== PSMB4 – Proteasome subunit beta, Sus scrofa [A0A287B088] ==

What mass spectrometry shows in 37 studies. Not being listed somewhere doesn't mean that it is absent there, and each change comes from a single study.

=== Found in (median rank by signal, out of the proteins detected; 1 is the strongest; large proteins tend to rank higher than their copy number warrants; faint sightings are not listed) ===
- pituitary gland | #420 of 6400 (1 study)
- fermented sausage (Sus scrofa with Lactococcus lactis) | #270 of 1900 (1 study)
- cecum | #370 of 3500 (1 study)
- duodenum | #400 of 3500 (1 study)
- jejunum | #480 of 3500 (1 study)
- skeletal muscle | #500 of 3000 (1 study)
- distal colon | #520 of 3200 (1 study)
- pancreatic ductal organoids | #860 of 8300 (1 study)
- sperm | #420 of 1700 (1 study)
- sperm | #430 of 1500 (2 studies, 340 to 520)
- right atrium | #800 of 5200 (1 study)
- left ventricle | #780 of 5000 (1 study)
- jejunum (Sus scrofa domesticus with Porcine epidemic diarrhea virus) | #400 of 1300 (1 study)
- lung | #620 of 2800 (2 studies, 290 to 950)
- IPEC-J2 cells | #530 of 2000 (1 study)
- IPEC-J2 cells (Sus scrofa with Salmonella enterica) | #540 of 2100 (1 study)
- left atrium | #850 of 5200 (1 study)
- right ventricle | #840 of 5000 (1 study)
- stomach pylorus | #650 of 3000 (1 study)
- stomach fundus | #580 of 2400 (1 study)
- artery | #570 of 2100 (1 study)
- lung lower lobe | #710 of 3200 (1 study)
- lung upper lobe | #700 of 2900 (1 study)
- kidney | #750 of 3300 (1 study)
- longissimus dorsi muscle | #930 of 5100 (1 study)
- jejunum | #480 of 1300 (1 study)
- liver | #840 of 3700 (2 studies, 720 to 970)
- ileum | #820 of 3300 (1 study)
- peripheral blood mononuclear cells | #820 of 2800 (1 study)
- lung | #1000 of 4200 (2 studies, 770 to 1300)
- retina | #400 of 650 (1 study)
- airway leukocytes | #770 of 2400 (1 study)
- proximal colon | #940 of 3500 (1 study)
- heart left ventricle | #820 of 2400 (2 studies, 780 to 840)
- anterior pituitary cells | #1400 of 6400 (1 study)
- pancreas | #1400 of 6500 (2 studies, 790 to 2000)
- breast | #860 of 2200 (1 study)
- cerebral cortex | #1300 of 4600 (1 study)
- skeletal muscle | #530 of 780 (1 study)
- blood plasma | #620 of 1000 (1 study)
- caudate nucleus | #1600 of 5100 (1 study)
- granulosa cells | #1300 of 3100 (1 study)
- endometrium | #1800 of 5100 (1 study)
- glomerulus | #900 of 1400 (1 study)
- heart | #1200 of 2400 (1 study)
- oocytes | #1100 of 1700 (1 study)

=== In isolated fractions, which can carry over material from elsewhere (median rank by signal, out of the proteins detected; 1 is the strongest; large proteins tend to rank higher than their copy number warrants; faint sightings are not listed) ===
- liver, microsomes | #250 of 1600 (1 study)
- artery, decellularized extracellular matrix | #610 of 2400 (1 study)

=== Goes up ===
- longissimus dorsi muscle of large-body Lijiang pigs; 6 months vs 0 months old, large-body Lijiang pigs: 2× (n=3)
- longissimus dorsi muscle of small-body Lijiang pigs; 6 months vs 0 months old, small-body Lijiang pigs: 1.9× (n=3)